DTX3 (Probable E3 ubiquitin-protein ligase DTX3), Homo sapiens

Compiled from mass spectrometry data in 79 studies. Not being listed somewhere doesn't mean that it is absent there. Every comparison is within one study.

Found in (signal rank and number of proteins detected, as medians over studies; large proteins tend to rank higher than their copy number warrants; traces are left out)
* iPSC-derived dopaminergic neurons; no. 2000 of 8800 (1 study)
* cortical organoids; no. 2400 of 6100 (1 study)
* LPS141 cells; no. 2900 of 8200 (1 study)
* white matter; no. 2300 of 5200 (2 studies, 1400 to 3200)
* iPSC-derived neurons; no. 2900 of 7500 (4 studies, 2000 to 5100)
* temporal cortex; no. 2400 of 4800 (2 studies, 2000 to 2800)
* medulloblastoma tumor; no. 3200 of 8300 (1 study)
* motor cortex; no. 1900 of 3000 (1 study)
* differentiated neurons; no. 2100 of 3200 (1 study)
* medulloblastoma; no. 3200 of 7700 (2 studies, 3100 to 3400)
* cerebral organoids; no. 3200 of 7200 (4 studies, 2900 to 5100)
* iPSC-derived midbrain dopaminergic neurons; no. 3100 of 6800 (2 studies, 2400 to 3800)
* prefrontal cortex; no. 3500 of 8500 (1 study)
* hippocampus; no. 2600 of 4500 (2 studies, 2500 to 2600)
* brain organoids (Homo sapiens with Oropouche virus); no. 2800 of 5200 (1 study)
* premotor cortex; no. 2400 of 3700 (1 study)
* glioblastoma cells; no. 3800 of 6700 (2 studies, 640 to 6900)
* dentate gyrus; no. 3300 of 4900 (1 study)
* iPSC-derived cortical neurons; no. 3600 of 5500 (2 studies, 3200 to 3900)
* neurons; no. 3800 of 5800 (1 study)
* iPSC-derived neural cells; no. 4500 of 8300 (1 study)
* hippocampal graft (Homo sapiens with Mus musculus); no. 4300 of 7600 (1 study)
* NCI-H660 cells; no. 4900 of 9500 (1 study)
* Merkel cell carcinoma xenograft tumor (Homo sapiens with Mus musculus); no. 5300 of 11000 (1 study)
* double-positive cells; no. 3900 of 5800 (1 study)
* induced neurons; no. 4500 of 7600 (3 studies, 3100 to 4700)
* iPSC-derived neuronal cells; no. 4600 of 7600 (1 study)
* Ewing sarcoma cells; no. 4600 of 7300 (1 study)
* HEK293 cells; no. 4800 of 7800 (2 studies, 4200 to 5500)
* hESC-derived organoids; no. 4700 of 7200 (1 study)
* thoracic aorta; no. 4600 of 6800 (1 study)
* LX-2 cells; no. 4800 of 7300 (2 studies, 4600 to 5000)
* A549 cells; no. 5400 of 9400 (2 studies, 5400 to 5500)
* A375 cells; no. 4900 of 7400 (2 studies, 4700 to 5000)
* D283 Med cells; no. 5600 of 9600 (1 study)
* Flp-In 293 cells; no. 5000 of 7700 (1 study)
* SH-SY5Y cells; no. 5100 of 7500 (7 studies, 3300 to 6300)
* Flp-In T-REx 293 cells; no. 5400 of 8300 (1 study)
* COR-L24 cells; no. 5800 of 8500 (1 study)
* iPSC-derived cardiomyocytes; no. 6900 of 11000 (1 study)

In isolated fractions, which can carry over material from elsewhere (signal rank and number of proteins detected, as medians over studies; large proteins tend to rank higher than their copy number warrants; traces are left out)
* angular gyrus, sarkosyl-insoluble fraction; no. 1100 of 7500 (1 study)

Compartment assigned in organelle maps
* cytosol; SGBS preadipocytes
* plasma membrane (UniProt gives cytoplasm); iNeurons

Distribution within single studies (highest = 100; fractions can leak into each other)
* MDA-MB-157 cells 100, HCC1143 cells 75, T47D cells 65, MCF7 cells 61, down to SUM149PT cells 40
* HPB-ALL cells 100, BE-13 cells 95, COG-LL-402h cells 91, RPMI-8402 cells 76, down to 380 cells 3
* LPS141 cells 100, MCF7 cells 14, SK-MEL-147 cells 9, BLM cells 9, down to SK-MEL-2 cells 3

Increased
* human A375 melanoma cells | vemurafenib (24 h) vs untreated | 1.6-fold (n=3)
* human cerebral organoids derived from stem cells | day 70 vs day 0 of differentiation | 2.1-fold (n=4)
* human cerebral organoids derived from stem cells | day 120 vs day 0 of differentiation | 1.9-fold (n=4)
* 10-week cortical organoids differentiated from human induced pluripotent stem cells vs human induced pluripotent stem cells (UCLiOO017-A-1 line) | cortical organoids (IDMA medium) vs undifferentiated iPSCs | quantified only in IDMA organoid (n=3)
* 10-week cortical organoids differentiated from human induced pluripotent stem cells vs human induced pluripotent stem cells (UCLiOO017-A-1 line) | cortical organoids (BrainPhys medium) vs undifferentiated iPSCs | quantified only in BrainPhys organoid (n=3)
* human neural stem cells differentiated in culture for 14 days vs human neural stem cells in culture | 14 days of differentiation (PBS) vs undifferentiated | 2.8-fold (n=3)
* human neocortex-derived neuroepithelial stem cell cultures | 30 days of differentiation vs undifferentiated stem cells | 3.3-fold (n=3)
* human neocortex-derived neuroepithelial stem cell cultures | 60 days of differentiation vs undifferentiated stem cells | 3.5-fold (n=3)
* human neocortex-derived neuroepithelial stem cell cultures | 90 days of differentiation vs undifferentiated stem cells | 3.6-fold (n=3)
* human neocortex-derived neuroepithelial stem cell cultures | 120 days of differentiation vs undifferentiated stem cells | 2.2-fold (n=2)
* human HCC827 lung adenocarcinoma cells | gefitinib-resistant HCC827/GR vs parental HCC827 | quantified only in GR resistant (n=3)
* human hiPSC-derived Ngn2-induced neurons vs human hiPSCs | Ngn2-induced neurons (18 days) vs hiPSCs | 37-fold (n=2)
* H9 human embryonic stem cells differentiating into induced neurons by NGN2 induction | day 6 vs day 0 of neuronal differentiation | 1.3-fold (n=2)
* H9 human embryonic stem cells differentiating into induced neurons by NGN2 induction | day 8 vs day 0 of neuronal differentiation | 1.8-fold (n=2)
* H9 human embryonic stem cells differentiating into induced neurons by NGN2 induction | day 10 vs day 0 of neuronal differentiation | 2.4-fold (n=2)
* H9 human embryonic stem cells differentiating into induced neurons by NGN2 induction | day 12 vs day 0 of neuronal differentiation | 2.9-fold (n=2)
* human iPSC-derived cells carrying doxycycline-inducible NGN2, cultured feeder-free | day 7 of neuronal induction vs undifferentiated iPSCs | 5.3-fold (n=3)
* human iPSC-derived cells carrying doxycycline-inducible NGN2, cultured feeder-free | day 14 of neuronal induction vs undifferentiated iPSCs | 6.4-fold (n=3)
* human KOLF2.1J iPSCs differentiated into neurons in culture | day 7 of neuronal differentiation vs undifferentiated iPSCs | 2.7-fold (n=5)
* human KOLF2.1J iPSCs differentiated into neurons in culture | day 10 of neuronal differentiation vs undifferentiated iPSCs | 5.3-fold (n=5)
* human KOLF2.1J iPSCs differentiated into neurons in culture | day 14 of neuronal differentiation vs undifferentiated iPSCs | 6.1-fold (n=5)
* human KOLF2.1J iPSCs differentiated into neurons in culture | day 21 of neuronal differentiation vs undifferentiated iPSCs | 5.5-fold (n=5)
* human KOLF2.1J iPSCs differentiated into neurons in culture | day 28 of neuronal differentiation vs undifferentiated iPSCs | 5.6-fold (n=5)
* human MCF7 breast cancer cells | long-term estrogen deprivation vs parental regular medium | 1.9-fold (n=3)
* human NB1 neuroblastoma cells | ALKAL2 with lorlatinib vs ALKAL2 alone, 24 h | 1.5-fold (n=2)
* human OCI-Ly18 diffuse large B cell lymphoma cells | DOT1L inhibitor plus EZH2 inhibitor vs DMSO | 2.4-fold (n=4)
* human PANC-1 pancreatic cancer cells | RMC-7977 (168 h) vs DMSO | 1.9-fold (n=3)
* human ReNcell neural stem cells differentiated into neurons | day 3 vs day 0 of neuronal induction, 2D culture | 1.4-fold (n=2)
* human ReNcell neural stem cells differentiated into neurons | day 8 vs day 0 of neuronal induction, 2D culture | 1.6-fold (n=2)
* human ReNcell neural stem cells differentiated into neurons | day 18 vs day 0 of neuronal induction, 2D culture | 1.7-fold (n=2)
* human SH-SY5Y neuroblastoma cells | differentiated vs undifferentiated, wild type | 2-fold (n=3)
* human SH-SY5Y neuroblastoma cells | differentiation for 10 days vs undifferentiated, wild type | 1.5-fold (n=3)

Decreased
* brain organoids derived from human induced pluripotent stem cells | prototypic OROV BeAn infection vs mock | 1.9-fold (n=3)
* brain organoids derived from human induced pluripotent stem cells | novel reassortant OROV infection vs mock | 1.8-fold (n=3)
* induced hepatocytes differentiated from human iPSCs in culture vs human induced pluripotent stem cells | induced hepatocytes vs iPSCs, both control | quantified only in iPSC control (n=5)
* human iPSC-derived (KOLF2.1J) neurons differentiated for 21 days | HSV-1 (MOI 0.1, 5 days) vs mock infection | 2.1-fold (n=3)
* human iPSC-derived (KOLF2.1J) neurons differentiated for 21 days | HSV-1 (MOI 1, 5 days) vs mock infection | 2.7-fold (n=3)
* human iPSC-derived (KOLF2.1J) neurons differentiated for 21 days | HSV-1 (MOI 5, 5 days) vs mock infection | 2.7-fold (n=3)
* human Ff-I01 iPSCs differentiated into hepatocyte-like cells in 2D culture | day 7 of differentiation vs day 0 iPSCs | 1.6-fold (n=3)
* human Ff-I01 iPSCs differentiated into hepatocyte-like cells in 2D culture | day 11 of differentiation vs day 0 iPSCs | 2.9-fold (n=3)
* human Ff-I01 iPSCs differentiated into hepatocyte-like cells in 2D culture | day 13 of differentiation vs day 0 iPSCs | 5.7-fold (n=3)
* human Ff-I01 iPSCs differentiated into hepatocyte-like cells in 2D culture | day 17 of differentiation vs day 0 iPSCs | 5.5-fold (n=2)
* human Ff-I01 iPSCs differentiated into hepatocyte-like cells in 2D culture | day 21 of differentiation vs day 0 iPSCs | 6-fold (n=3)
* human LX-2 hepatic stellate cell line lysates | TGF-β1 vs untreated | 1.5-fold (n=6)
* human MCF7 breast cancer cells | tamoxifen-resistant (TAMR) vs parental, both serum-starved and unstimulated | 1.8-fold (n=3)
* human MM.1S multiple myeloma cells | E14 (1 µM, 18 h) vs DMSO | 1.7-fold (n=4)
* human NB1 neuroblastoma cells | ALKAL2 (24 h) vs untreated | 1.4-fold (n=2)
* human induced pluripotent stem cell-derived retinal pigment epithelium monolayers | 12 h after enzymatic dissociation vs undissociated monolayer | 1.5-fold (n=3)
* human induced pluripotent stem cell-derived retinal pigment epithelium monolayers | 48 h after enzymatic dissociation vs undissociated monolayer | 1.6-fold (n=3)
* human VCaP prostate cancer cells after 2 days in hormone-deprived medium | 1 nM R1881 for 28 h vs DMSO | 1.7-fold (n=3)

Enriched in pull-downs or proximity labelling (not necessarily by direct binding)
* biotin-azide Neutravidin pull-downs of photo-crosslinked probe-labelled proteins from human SJSA-1 cells | OP-1 probe (10 µM) vs null probe (20 µM) | quantified only in OP-1 probe (n=4)

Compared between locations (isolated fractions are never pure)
* laser-microdissected epithelial cells from human fallopian tube lesions and high-grade serous carcinoma | FOXJ1-positive vs FOXJ1-negative epithelium | 1.7-fold higher (n=25)